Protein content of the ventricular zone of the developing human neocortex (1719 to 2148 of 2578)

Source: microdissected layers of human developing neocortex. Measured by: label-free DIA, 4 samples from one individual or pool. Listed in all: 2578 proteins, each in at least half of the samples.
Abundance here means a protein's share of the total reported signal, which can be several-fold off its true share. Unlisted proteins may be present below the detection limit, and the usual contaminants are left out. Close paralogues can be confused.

• EIF2B1 (Translation initiation factor eIF2B subunit alpha)	81 ppm
• ABHD12 (Lysophosphatidylserine lipase ABHD12)	81 ppm
• TNKS1BP1 (182 kDa tankyrase-1-binding protein)	81 ppm
• PTK2 (Focal adhesion kinase 1)	81 ppm
• PABPC4L (Polyadenylate-binding protein 4-like)	81 ppm
• RHOT1 (Mitochondrial Rho GTPase 1)	81 ppm
• CTNND2 (Catenin delta-2)	81 ppm
• RCN2 (Reticulocalbin-2)	80 ppm
• TBCC (Tubulin-specific chaperone C)	80 ppm
• PGAM5 (Serine/threonine-protein phosphatase PGAM5, mitochondrial)	80 ppm
• FLT4 (Vascular endothelial growth factor receptor 3)	79 ppm
• PLEC (Plectin)	79 ppm
• ASAH1 (Acid ceramidase)	79 ppm
• EXOSC7 (Exosome complex component RRP42)	79 ppm
• ANKRD18A (Ankyrin repeat domain-containing protein 18A)	79 ppm
• CHMP3 (Charged multivesicular body protein 3)	79 ppm
• CAMK2D (Calcium/calmodulin-dependent protein kinase type II subunit delta)	79 ppm
• BPNT1 (3'(2'),5'-bisphosphate nucleotidase 1)	78 ppm
• PPIG (Peptidyl-prolyl cis-trans isomerase G)	78 ppm
• BANF1 (Barrier-to-autointegration factor)	78 ppm
• TRMT112 (Multifunctional methyltransferase subunit TRM112-like protein)	78 ppm
• NFYC (Nuclear transcription factor Y subunit gamma)	78 ppm
• TERF2IP (Telomeric repeat-binding factor 2-interacting protein 1)	78 ppm
• DES (Desmin)	78 ppm
• TM9SF2 (Transmembrane 9 superfamily member 2)	78 ppm
• TST (Thiosulfate sulfurtransferase)	78 ppm
• VPS16 (Vacuolar protein sorting-associated protein 16 homolog)	78 ppm
• RRP1B (Ribosomal RNA processing protein 1 homolog B)	78 ppm
• CNOT3 (CCR4-NOT transcription complex subunit 3)	78 ppm
• SRR (Serine racemase)	78 ppm
• LAP3 (Cytosol aminopeptidase)	78 ppm
• PYM1 (Partner of Y14 and mago)	77 ppm
• PPP3CA (Protein phosphatase 3 catalytic subunit alpha)	77 ppm
• UFD1 (Ubiquitin recognition factor in ER-associated degradation protein 1)	76 ppm
• GPC4 (Glypican-4)	76 ppm
• PEF1 (Peflin)	76 ppm
• CTDSPL2 (CTD small phosphatase-like protein 2)	76 ppm
• NR2F1 (COUP transcription factor 1)	76 ppm
• EEFSEC (Selenocysteine-specific elongation factor)	76 ppm
• KIF21A (Kinesin-like protein KIF21A)	76 ppm
• PPP4R3B (Serine/threonine-protein phosphatase 4 regulatory subunit 3B)	76 ppm
• UHRF2 (E3 ubiquitin-protein ligase UHRF2)	76 ppm
• MAP6 (Microtubule-associated protein 6)	75 ppm
• GNAQ (Guanine nucleotide-binding protein G(q) subunit alpha)	75 ppm
• MACROD1 (ADP-ribose glycohydrolase MACROD1)	75 ppm
• THOP1 (Thimet oligopeptidase)	75 ppm
• RAB8A (Ras-related protein Rab-8A)	75 ppm
• OPA1 (Dynamin-like GTPase OPA1, mitochondrial)	75 ppm
• NCSTN (Nicastrin)	75 ppm
• LETM1 (Mitochondrial proton/calcium exchanger protein)	75 ppm
• UBE2V2 (Ubiquitin-conjugating enzyme E2 variant 2)	75 ppm
• PNPT1 (Polyribonucleotide nucleotidyltransferase 1, mitochondrial)	75 ppm
• PPP2R5E (Serine/threonine-protein phosphatase 2A 56 kDa regulatory subunit epsilon isoform)	75 ppm
• FAM50B (Protein FAM50B)	75 ppm
• ITGB8 (Integrin beta-8)	75 ppm
• TERF2 (Telomeric repeat-binding factor 2)	75 ppm
• SLC4A1AP (Kanadaptin)	74 ppm
• CNOT2 (CCR4-NOT transcription complex subunit 2)	74 ppm
• ACTC1 (Actin, alpha cardiac muscle 1)	74 ppm
• MVD (Diphosphomevalonate decarboxylase)	74 ppm
• RBBP5 (Retinoblastoma-binding protein 5)	74 ppm
• NUP62 (Nuclear pore glycoprotein p62)	74 ppm
• PPID (Peptidyl-prolyl cis-trans isomerase D)	74 ppm
• STRN (Striatin)	74 ppm
• MYDGF (Myeloid-derived growth factor)	74 ppm
• CDS2 (Phosphatidate cytidylyltransferase 2)	73 ppm
• CUL4A (Cullin-4A)	73 ppm
• DBI (Acyl-CoA-binding protein)	73 ppm
• SRGAP2B (SLIT-ROBO Rho GTPase-activating protein 2B)	73 ppm
• HOOK3 (Protein Hook homolog 3)	73 ppm
• NUCKS1 (Nuclear ubiquitous casein and cyclin-dependent kinase substrate 1)	72 ppm
• CTR9 (RNA polymerase-associated protein CTR9 homolog)	72 ppm
• ABHD16A (Phosphatidylserine lipase ABHD16A)	72 ppm
• TP53RK (EKC/KEOPS complex subunit TP53RK)	72 ppm
• SMARCAD1 (SWI/SNF-related matrix-associated actin-dependent regulator of chromatin subfamily A containing DEAD/H box 1)	72 ppm
• STAU2 (Double-stranded RNA-binding protein Staufen homolog 2)	72 ppm
• ZMIZ1 (Zinc finger MIZ domain-containing protein 1)	72 ppm
• VPS26B (Vacuolar protein sorting-associated protein 26B)	72 ppm
• RAP2C (Ras-related protein Rap-2c)	72 ppm
• ALDH1B1 (Aldehyde dehydrogenase X, mitochondrial)	72 ppm
• POLR2H (DNA-directed RNA polymerases I, II, and III subunit RPABC3)	72 ppm
• ZNF579 (Zinc finger protein 579)	71 ppm
• PRKAR1A (cAMP-dependent protein kinase type I-alpha regulatory subunit)	71 ppm
• EMC2 (ER membrane protein complex subunit 2)	71 ppm
• KLC4 (Kinesin light chain 4)	71 ppm
• TBPL1 (TATA box-binding protein-like 1)	71 ppm
• BZW2 (eIF5-mimic protein 1)	71 ppm
• AFP (Alpha-fetoprotein)	71 ppm
• CUL2 (Cullin-2)	71 ppm
• EIF3M (Eukaryotic translation initiation factor 3 subunit M)	71 ppm
• UBE2V1 (Ubiquitin-conjugating enzyme E2 variant 1)	71 ppm
• SLC25A12 (Electrogenic aspartate/glutamate antiporter SLC25A12, mitochondrial)	71 ppm
• CTTN (Src substrate cortactin)	71 ppm
• DOCK7 (Dedicator of cytokinesis protein 7)	70 ppm
• TFRC (Transferrin receptor protein 1)	70 ppm
• SPTLC1 (Serine palmitoyltransferase 1)	70 ppm
• RER1 (Protein RER1)	70 ppm
• VBP1 (Prefoldin subunit 3)	70 ppm
• EMG1 (Ribosomal RNA small subunit methyltransferase NEP1)	70 ppm
• GTF2B (Transcription initiation factor IIB)	70 ppm
• COMT (Catechol O-methyltransferase)	70 ppm
• WARS1 (Tryptophan--tRNA ligase, cytoplasmic)	70 ppm
• PPM1B (Protein phosphatase 1B)	69 ppm
• GOT1 (Aspartate aminotransferase, cytoplasmic)	69 ppm
• ERI3 (ERI1 exoribonuclease 3)	69 ppm
• MAP4K4 (Mitogen-activated protein kinase kinase kinase kinase 4)	69 ppm
• FLYWCH2 (FLYWCH family member 2)	69 ppm
• ISOC1 (Isochorismatase domain-containing protein 1)	69 ppm
• COPG2 (Coatomer subunit gamma-2)	69 ppm
• EMC1 (ER membrane protein complex subunit 1)	69 ppm
• EML4 (Echinoderm microtubule-associated protein-like 4)	68 ppm
• EHD4 (EH domain-containing protein 4)	68 ppm
• HELLS (Lymphoid-specific helicase)	68 ppm
• LRP1 (Prolow-density lipoprotein receptor-related protein 1)	68 ppm
• ZC3H15 (Zinc finger CCCH domain-containing protein 15)	68 ppm
• EML1 (Echinoderm microtubule-associated protein-like 1)	68 ppm
• MORC2 (ATPase MORC2)	68 ppm
• PATZ1 (POZ-, AT hook-, and zinc finger-containing protein 1)	68 ppm
• MANF (Mesencephalic astrocyte-derived neurotrophic factor)	68 ppm
• KAT7 (Histone acetyltransferase KAT7)	67 ppm
• NIF3L1 (NIF3-like protein 1)	67 ppm
• NMT1 (Glycylpeptide N-tetradecanoyltransferase 1)	67 ppm
• PALM (Paralemmin-1)	67 ppm
• RBMXL2 (RNA-binding motif protein, X-linked-like-2)	67 ppm
• NIT2 (Omega-amidase NIT2)	67 ppm
• ASRGL1 (Isoaspartyl peptidase/L-asparaginase)	67 ppm
• POR (NADPH--cytochrome P450 reductase)	67 ppm
• GINS1 (DNA replication complex GINS protein PSF1)	67 ppm
• NDUFA10 (NADH dehydrogenase [ubiquinone] 1 alpha subcomplex subunit 10, mitochondrial)	66 ppm
• AIP (AH receptor-interacting protein)	66 ppm
• NOC2L (Nucleolar complex protein 2 homolog)	66 ppm
• DCAF7 (DDB1- and CUL4-associated factor 7)	66 ppm
• FTO (Alpha-ketoglutarate-dependent dioxygenase FTO)	66 ppm
• KHDRBS3 (KH domain-containing, RNA-binding, signal transduction-associated protein 3)	66 ppm
• VPS51 (Vacuolar protein sorting-associated protein 51 homolog)	66 ppm
• IPO8 (Importin-8)	66 ppm
• ACYP1 (Acylphosphatase-1)	66 ppm
• RPL7L1 (Ribosomal protein uL30-like)	66 ppm
• PUS1 (Pseudouridylate synthase 1 homolog)	66 ppm
• PRPF39 (Pre-mRNA-processing factor 39)	66 ppm
• KIFBP (KIF-binding protein)	66 ppm
• SREK1 (Splicing regulatory glutamine/lysine-rich protein 1)	65 ppm
• MEAF6 (Chromatin modification-related protein MEAF6)	65 ppm
• ACBD3 (Golgi resident protein GCP60)	65 ppm
• ADAM10 (Disintegrin and metalloproteinase domain-containing protein 10)	65 ppm
• PRRC2C (Protein PRRC2C)	65 ppm
• KYAT3 (Kynurenine--oxoglutarate transaminase 3)	65 ppm
• ARL8A (ADP-ribosylation factor-like protein 8A)	65 ppm
• COPE (Coatomer subunit epsilon)	65 ppm
• VANGL2 (Vang-like protein 2)	65 ppm
• ACSL3 (Fatty acid CoA ligase Acsl3)	64 ppm
• TOR1AIP1 (Torsin-1A-interacting protein 1)	64 ppm
• ZC3H18 (Zinc finger CCCH domain-containing protein 18)	64 ppm
• TBC1D17 (TBC1 domain family member 17)	64 ppm
• NME3 (Nucleoside diphosphate kinase 3)	64 ppm
• ADK (Adenosine kinase)	64 ppm
• SRPK2 (SRSF protein kinase 2)	64 ppm
• MEPCE (7SK snRNA methylphosphate capping enzyme)	64 ppm
• WDR13 (WD repeat-containing protein 13)	64 ppm
• PAPSS1 (Bifunctional 3'-phosphoadenosine 5'-phosphosulfate synthase 1)	63 ppm
• NDUFA6 (NADH dehydrogenase [ubiquinone] 1 alpha subcomplex subunit 6)	63 ppm
• GTF3C3 (General transcription factor 3C polypeptide 3)	63 ppm
• MAP1A (Microtubule-associated protein 1A)	63 ppm
• ARL2 (ADP-ribosylation factor-like protein 2)	63 ppm
• GATM (Glycine amidinotransferase, mitochondrial)	63 ppm
• RPRD2 (Regulation of nuclear pre-mRNA domain-containing protein 2)	63 ppm
• NDUFA11 (NADH dehydrogenase [ubiquinone] 1 alpha subcomplex subunit 11)	63 ppm
• WASHC4 (WASH complex subunit 4)	63 ppm
• PDE6D (Retinal rod rhodopsin-sensitive cGMP 3',5'-cyclic phosphodiesterase subunit delta)	63 ppm
• P0DOX5 (Immunoglobulin gamma-1 heavy chain)	63 ppm
• RAB5B (Ras-related protein Rab-5B)	63 ppm
• ADPRS (ADP-ribosylhydrolase ARH3)	63 ppm
• ATP2B3 (Plasma membrane calcium-transporting ATPase 3)	63 ppm
• CSNK1A1 (Casein kinase I isoform alpha)	63 ppm
• CDKN2AIP (CDKN2A-interacting protein)	62 ppm
• SCYL1 (N-terminal kinase-like protein)	62 ppm
• UQCR10 (Cytochrome b-c1 complex subunit 9)	62 ppm
• WDR70 (WD repeat-containing protein 70)	62 ppm
• MED14 (Mediator of RNA polymerase II transcription subunit 14)	62 ppm
• UQCRFS1 (Cytochrome b-c1 complex subunit Rieske, mitochondrial)	62 ppm
• TPP2 (Tripeptidyl-peptidase 2)	62 ppm
• SLC25A1 (Tricarboxylate transport protein, mitochondrial)	62 ppm
• RBM33 (RNA-binding protein 33)	61 ppm
• MTCL3 (Microtubule cross-linking factor 3)	61 ppm
• PBX3 (Pre-B-cell leukemia transcription factor 3)	61 ppm
• EXOSC1 (Exosome complex component CSL4)	61 ppm
• POLR2G (DNA-directed RNA polymerase II subunit RPB7)	61 ppm
• RTCA (RNA 3'-terminal phosphate cyclase)	61 ppm
• RAMAC (RNA guanine-N7 methyltransferase activating subunit)	61 ppm
• EPS15L1 (Epidermal growth factor receptor substrate 15-like 1)	61 ppm
• ERC1 (ELKS/Rab6-interacting/CAST family member 1)	61 ppm
• BTAF1 (TATA-binding protein-associated factor 172)	60 ppm
• QNG1 (Queuosine 5'-phosphate N-glycosylase/hydrolase)	60 ppm
• AKAP17A (A-kinase anchor protein 17A)	60 ppm
• NUP54 (Nucleoporin p54)	60 ppm
• CNTFR (Ciliary neurotrophic factor receptor subunit alpha)	60 ppm
• PTGR2 (Prostaglandin reductase 2)	60 ppm
• ATP4A (Potassium-transporting ATPase alpha chain 1)	60 ppm
• ESYT1 (Extended synaptotagmin-1)	60 ppm
• GSR (Glutathione reductase, mitochondrial)	60 ppm
• WDR97 (WD repeat-containing protein 97)	60 ppm
• GPHN (Gephyrin)	60 ppm
• CAMK1D (Calcium/calmodulin-dependent protein kinase type 1D)	60 ppm
• GSPT2 (Eukaryotic peptide chain release factor GTP-binding subunit ERF3B)	60 ppm
• ANXA1 (Annexin A1)	60 ppm
• RPS27 (Small ribosomal subunit protein eS27)	60 ppm
• TRIM33 (E3 ubiquitin-protein ligase TRIM33)	59 ppm
• REEP5 (Receptor expression-enhancing protein 5)	59 ppm
• DERPC (Decreased expression in renal and prostate cancer protein)	59 ppm
• DHX36 (ATP-dependent DNA/RNA helicase DHX36)	59 ppm
• TCF25 (Ribosome quality control complex subunit TCF25)	59 ppm
• LEO1 (RNA polymerase-associated protein LEO1)	59 ppm
• PPP4R2 (Serine/threonine-protein phosphatase 4 regulatory subunit 2)	59 ppm
• PITRM1 (Presequence protease, mitochondrial)	59 ppm
• MYL6 (Myosin light polypeptide 6)	59 ppm
• TLE3 (Transducin-like enhancer protein 3)	59 ppm
• UFC1 (Ubiquitin-fold modifier-conjugating enzyme 1)	59 ppm
• NBN (Nibrin)	59 ppm
• CENPB (Major centromere autoantigen B)	59 ppm
• CADPS (Calcium-dependent secretion activator 1)	59 ppm
• ZMPSTE24 (CAAX prenyl protease 1 homolog)	59 ppm
• FIS1 (Mitochondrial fission 1 protein)	59 ppm
• VIRMA (Protein virilizer homolog)	58 ppm
• WBP2 (WW domain-binding protein 2)	58 ppm
• ZC3H11A (Zinc finger CCCH domain-containing protein 11A)	58 ppm
• GSN (Gelsolin)	58 ppm
• PANK4 (4'-phosphopantetheine phosphatase)	58 ppm
• BCL7C (B-cell CLL/lymphoma 7 protein family member C)	58 ppm
• CUL5 (Cullin-5)	58 ppm
• PLAA (Phospholipase A-2-activating protein)	58 ppm
• SEC16A (Protein transport protein Sec16A)	57 ppm
• LRPAP1 (Alpha-2-macroglobulin receptor-associated protein)	57 ppm
• RAI14 (Ankycorbin)	57 ppm
• DYNLL1 (Dynein light chain 1, cytoplasmic)	57 ppm
• RAB4B (Ras-related protein Rab-4B)	57 ppm
• NDUFA2 (NADH dehydrogenase [ubiquinone] 1 alpha subcomplex subunit 2)	57 ppm
• GIT2 (ARF GTPase-activating protein GIT2)	57 ppm
• SRGAP3 (SLIT-ROBO Rho GTPase-activating protein 3)	57 ppm
• WDR37 (WD repeat-containing protein 37)	57 ppm
• SEC23B (Protein transport protein Sec23B)	57 ppm
• LCLAT1 (Lysocardiolipin acyltransferase 1)	57 ppm
• BROX (BRO1 domain-containing protein BROX)	57 ppm
• MARK3 (MAP/microtubule affinity-regulating kinase 3)	57 ppm
• METTL3 (N(6)-adenosine-methyltransferase catalytic subunit METTL3)	57 ppm
• FARP1 (FERM, ARHGEF and pleckstrin domain-containing protein 1)	56 ppm
• ELAVL3 (ELAV-like protein 3)	56 ppm
• MAP2K6 (Dual specificity mitogen-activated protein kinase kinase 6)	56 ppm
• NDUFA8 (NADH dehydrogenase [ubiquinone] 1 alpha subcomplex subunit 8)	56 ppm
• NOL11 (Nucleolar protein 11)	56 ppm
• SNX27 (Sorting nexin-27)	56 ppm
• RAMACL (RNA guanine-N7 methyltransferase-activating subunit-like protein)	56 ppm
• TBL3 (Transducin beta-like protein 3)	56 ppm
• LDHAL6B (L-lactate dehydrogenase A-like 6B)	56 ppm
• AGO3 (Protein argonaute-3)	56 ppm
• DNAJB6 (DnaJ homolog subfamily B member 6)	56 ppm
• CDC23 (Cell division cycle protein 23 homolog)	56 ppm
• EIF3K (Eukaryotic translation initiation factor 3 subunit K)	56 ppm
• CISD1 (CDGSH iron-sulfur domain-containing protein 1)	56 ppm
• ELP3 (Elongator complex protein 3)	55 ppm
• ARIH1 (E3 ubiquitin-protein ligase ARIH1)	55 ppm
• RTN1 (Reticulon-1)	55 ppm
• USP9Y (Ubiquitin carboxyl-terminal hydrolase 9Y)	55 ppm
• CHMP2A (Charged multivesicular body protein 2a)	55 ppm
• EHMT1 (Histone-lysine N-methyltransferase EHMT1)	55 ppm
• KIF1A (Kinesin-like protein KIF1A)	55 ppm
• ATP6V1B1 (V-type proton ATPase subunit B, kidney isoform)	55 ppm
• GMPPB (Mannose-1-phosphate guanylyltransferase catalytic subunit beta)	55 ppm
• THOC5 (THO complex subunit 5)	55 ppm
• MYO9B (Unconventional myosin-IXb)	55 ppm
• EHBP1 (EH domain-binding protein 1)	54 ppm
• CWF19L1 (CWF19-like protein 1)	54 ppm
• DNPEP (Aspartyl aminopeptidase)	54 ppm
• ASCC3 (Activating signal cointegrator 1 complex subunit 3)	54 ppm
• GSTM1 (Glutathione S-transferase Mu 1)	54 ppm
• PREX1 (Phosphatidylinositol 3,4,5-trisphosphate-dependent Rac exchanger 1 protein)	54 ppm
• ARHGAP35 (Rho GTPase-activating protein 35)	54 ppm
• ROCK2 (Rho-associated protein kinase 2)	54 ppm
• TPP1 (Tripeptidyl-peptidase 1)	54 ppm
• CXADR (Coxsackievirus and adenovirus receptor)	54 ppm
• PICALM (Phosphatidylinositol-binding clathrin assembly protein)	53 ppm
• INTS1 (Integrator complex subunit 1)	53 ppm
• BCAS2 (Pre-mRNA-splicing factor SPF27)	53 ppm
• GET4 (Golgi to ER traffic protein 4 homolog)	53 ppm
• LIMCH1 (LIM and calponin homology domains-containing protein 1)	53 ppm
• TUBG1 (Tubulin gamma-1 chain)	53 ppm
• EXOC4 (Exocyst complex component 4)	53 ppm
• RFC1 (Replication factor C subunit 1)	53 ppm
• TTC9 (Tetratricopeptide repeat protein 9A)	53 ppm
• GEMIN5 (Gem-associated protein 5)	53 ppm
• ECI2 (Enoyl-CoA delta isomerase 2)	53 ppm
• EP400 (E1A-binding protein p400)	53 ppm
• ZMIZ2 (Zinc finger MIZ domain-containing protein 2)	52 ppm
• NCK2 (Cytoplasmic protein NCK2)	52 ppm
• SMS (Spermine synthase)	52 ppm
• CLINT1 (Clathrin interactor 1)	52 ppm
• USP24 (Ubiquitin carboxyl-terminal hydrolase 24)	52 ppm
• RAB6C (Ras-related protein Rab-6C)	52 ppm
• EPB41 (Protein 4.1)	52 ppm
• FHOD3 (FH1/FH2 domain-containing protein 3)	52 ppm
• APRT (Adenine phosphoribosyltransferase)	52 ppm
• CHD2 (Chromodomain-helicase-DNA-binding protein 2)	52 ppm
• TNPO2 (Transportin-2)	52 ppm
• POLB (DNA polymerase beta)	52 ppm
• ATP1B2 (Sodium/potassium-transporting ATPase subunit beta-2)	51 ppm
• POLDIP2 (Polymerase delta-interacting protein 2)	51 ppm
• DBNL (Drebrin-like protein)	51 ppm
• CIZ1 (Cip1-interacting zinc finger protein)	51 ppm
• ECM1 (Extracellular matrix protein 1)	51 ppm
• SH3GLB2 (Endophilin-B2)	51 ppm
• PIP4K2B (Phosphatidylinositol 5-phosphate 4-kinase type-2 beta)	51 ppm
• ACP2 (Lysosomal acid phosphatase)	51 ppm
• UBFD1 (Ubiquitin domain-containing protein UBFD1)	51 ppm
• DAG1 (Dystroglycan 1)	51 ppm
• ASPH (Aspartyl/asparaginyl beta-hydroxylase)	51 ppm
• NDUFB3 (NADH dehydrogenase [ubiquinone] 1 beta subcomplex subunit 3)	50 ppm
• ALDH18A1 (Delta-1-pyrroline-5-carboxylate synthase)	50 ppm
• RBP4 (Retinol-binding protein 4)	50 ppm
• ZNF148 (Zinc finger protein 148)	50 ppm
• MAD1L1 (Mitotic spindle assembly checkpoint protein MAD1)	50 ppm
• NAPG (Gamma-soluble NSF attachment protein)	50 ppm
• NEDD8 (Ubiquitin-like protein NEDD8)	50 ppm
• FERMT2 (Fermitin family homolog 2)	50 ppm
• ATP6V0A1 (V-type proton ATPase 116 kDa subunit a 1)	50 ppm
• DCPS (m7GpppX diphosphatase)	50 ppm
• MFAP1 (Microfibrillar-associated protein 1)	50 ppm
• LDB1 (LIM domain-binding protein 1)	50 ppm
• TAGLN3 (Transgelin-3)	50 ppm
• LANCL2 (LanC-like protein 2)	49 ppm
• PML (Protein PML)	49 ppm
• RELA (Transcription factor p65)	49 ppm
• NAMPT (Nicotinamide phosphoribosyltransferase)	49 ppm
• USP47 (Ubiquitin carboxyl-terminal hydrolase 47)	49 ppm
• PTPRF (Receptor-type tyrosine-protein phosphatase F)	49 ppm
• CHMP5 (Charged multivesicular body protein 5)	49 ppm
• SENP3 (Sentrin-specific protease 3)	49 ppm
• EEF1E1 (Eukaryotic translation elongation factor 1 epsilon-1)	49 ppm
• USP48 (Ubiquitin carboxyl-terminal hydrolase 48)	49 ppm
• PHC2 (Polyhomeotic-like protein 2)	49 ppm
• PIGU (GPI-anchor transamidase component PIGU)	49 ppm
• PPP1R12A (Protein phosphatase 1 regulatory subunit 12A)	49 ppm
• ACAA1 (3-ketoacyl-CoA thiolase, peroxisomal)	49 ppm
• LSG1 (Large subunit GTPase 1 homolog)	49 ppm
• VPS33A (Vacuolar protein sorting-associated protein 33A)	48 ppm
• RSRC2 (Arginine/serine-rich coiled-coil protein 2)	48 ppm
• HSPA13 (Heat shock 70 kDa protein 13)	48 ppm
• RRP1 (Ribosomal RNA processing protein 1 homolog A)	48 ppm
• TMLHE (Trimethyllysine dioxygenase, mitochondrial)	48 ppm
• BCKDHA (2-oxoisovalerate dehydrogenase subunit alpha, mitochondrial)	48 ppm
• TTC5 (Tetratricopeptide repeat protein 5)	48 ppm
• EXOSC8 (Exosome complex component RRP43)	48 ppm
• BOP1 (Ribosome biogenesis protein BOP1)	48 ppm
• SMAP (Small acidic protein)	48 ppm
• RFX3 (Transcription factor RFX3)	47 ppm
• AKAP9 (A-kinase anchor protein 9)	47 ppm
• WDR36 (WD repeat-containing protein 36)	47 ppm
• ALKBH5 (RNA demethylase ALKBH5)	47 ppm
• SAR1B (Small COPII coat GTPase SAR1B)	47 ppm
• DYNLL2 (Dynein light chain 2, cytoplasmic)	47 ppm
• WDR47 (WD repeat-containing protein 47)	47 ppm
• TRIP12 (E3 ubiquitin-protein ligase TRIP12)	47 ppm
• PPIL2 (RING-type E3 ubiquitin-protein ligase PPIL2)	47 ppm
• ACTR1B (Beta-centractin)	47 ppm
• ICE1 (Little elongation complex subunit 1)	47 ppm
• KRT19 (Keratin, type I cytoskeletal 19)	47 ppm
• GNAI1 (Guanine nucleotide-binding protein G(i) subunit alpha-1)	47 ppm
• NCLN (BOS complex subunit NCLN)	47 ppm
• WIZ (Protein Wiz)	47 ppm
• ARHGEF7 (Rho guanine nucleotide exchange factor 7)	46 ppm
• EXOC2 (Exocyst complex component 2)	46 ppm
• MARK2 (Serine/threonine-protein kinase MARK2)	46 ppm
• UQCRFS1P1 (Putative cytochrome b-c1 complex subunit Rieske-like protein 1)	46 ppm
• GRWD1 (Glutamate-rich WD repeat-containing protein 1)	46 ppm
• AP1S2 (AP-1 complex subunit sigma-2)	46 ppm
• OCIAD1 (OCIA domain-containing protein 1)	46 ppm
• OSBPL8 (Oxysterol-binding protein-related protein 8)	46 ppm
• AP3B2 (AP-3 complex subunit beta-2)	46 ppm
• CRAT (Carnitine O-acetyltransferase)	46 ppm
• MPG (DNA-3-methyladenine glycosylase)	46 ppm
• TCF20 (Transcription factor 20)	46 ppm
• OSGEP (tRNA N6-adenosine threonylcarbamoyltransferase)	46 ppm
• MAZ (Myc-associated zinc finger protein)	46 ppm
• WDR41 (WD repeat-containing protein 41)	46 ppm
• UBXN4 (UBX domain-containing protein 4)	45 ppm
• TPM2 (Tropomyosin beta chain)	45 ppm
• PUM1 (Pumilio homolog 1)	45 ppm
• CNRIP1 (CB1 cannabinoid receptor-interacting protein 1)	45 ppm
• CDV3 (Protein CDV3 homolog)	45 ppm
• UBE2D3 (Ubiquitin-conjugating enzyme E2 D3)	45 ppm
• DNAJB11 (DnaJ homolog subfamily B member 11)	45 ppm
• TUSC3 (Dolichyl-diphosphooligosaccharide--protein glycosyltransferase subunit TUSC3)	45 ppm
• SPTBN5 (Spectrin beta chain, non-erythrocytic 5)	45 ppm
• NOSIP (Nitric oxide synthase-interacting protein)	45 ppm
• PC (Pyruvate carboxylase, mitochondrial)	45 ppm
• SNX5 (Sorting nexin-5)	45 ppm
• STOM (Stomatin)	45 ppm
• RPS27L (Ribosomal protein eS27-like)	45 ppm
• SOD2 (Superoxide dismutase [Mn], mitochondrial)	45 ppm
• RBM4B (RNA-binding protein 4B)	45 ppm
• UBQLN4 (Ubiquilin-4)	45 ppm
• EPHA5 (Ephrin type-A receptor 5)	44 ppm
• ECPAS (Proteasome adapter and scaffold protein ECM29)	44 ppm
• CETN2 (Centrin-2)	44 ppm
• GIGYF2 (GRB10-interacting GYF protein 2)	44 ppm
• EIF3J (Eukaryotic translation initiation factor 3 subunit J)	44 ppm
• DDX50 (ATP-dependent RNA helicase DDX50)	44 ppm
• SMARCA2 (SWI/SNF-related matrix-associated actin-dependent regulator of chromatin subfamily A member 2)	44 ppm
• CCDC88A (Girdin)	44 ppm
• PGM2L1 (Glucose 1,6-bisphosphate synthase)	44 ppm
• MORF4L2 (Mortality factor 4-like protein 2)	43 ppm
• BCR (Breakpoint cluster region protein)	43 ppm
• MICAL1 ([F-actin]-monooxygenase MICAL1)	43 ppm
• SESTD1 (SEC14 domain and spectrin repeat-containing protein 1)	43 ppm
• RBX1 (E3 ubiquitin-protein ligase RBX1)	43 ppm
• NAA50 (N-alpha-acetyltransferase 50)	43 ppm
• ELOA (Elongin-A)	43 ppm
• AP3M1 (AP-3 complex subunit mu-1)	43 ppm
• ADPGK (ADP-dependent glucokinase)	43 ppm
• RPF2 (Ribosome production factor 2 homolog)	43 ppm
• PRRC2A (Protein PRRC2A)	43 ppm
• EXOC7 (Exocyst complex component 7)	43 ppm
• RAB4A (Ras-related protein Rab-4A)	43 ppm
• AKR1C1 (Aldo-keto reductase family 1 member C1)	43 ppm
• PNP (Purine nucleoside phosphorylase)	43 ppm
• ARHGAP21 (Rho GTPase-activating protein 21)	43 ppm
• GSTM3 (Glutathione S-transferase Mu 3)	42 ppm
• SEC24B (Protein transport protein Sec24B)	42 ppm
• VPS4B (Vacuolar protein sorting-associated protein 4B)	42 ppm
• GATD3 (Glutamine amidotransferase-like class 1 domain-containing protein 3, mitochondrial)	42 ppm
• SGTA (Small glutamine-rich tetratricopeptide repeat-containing protein alpha)	42 ppm
• SPAST (Spastin)	42 ppm